## Serine/threonine-protein kinase ppk30 (ppk30), Schizosaccharomyces pombe

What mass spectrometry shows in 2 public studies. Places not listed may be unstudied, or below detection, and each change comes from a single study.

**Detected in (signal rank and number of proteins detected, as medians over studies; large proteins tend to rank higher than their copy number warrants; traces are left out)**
- cultured cells [no. 2200 of 3600 (1 study)]

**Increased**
- phosphate-free medium for 4 h vs before starvation, in Schizosaccharomyces pombe whole-cell lysates: 1.4-fold
- phosphate-free medium for 8 h vs before starvation, in Schizosaccharomyces pombe whole-cell lysates: 1.5-fold
- phosphate-free medium for 12 h vs before starvation, in Schizosaccharomyces pombe whole-cell lysates: 1.3-fold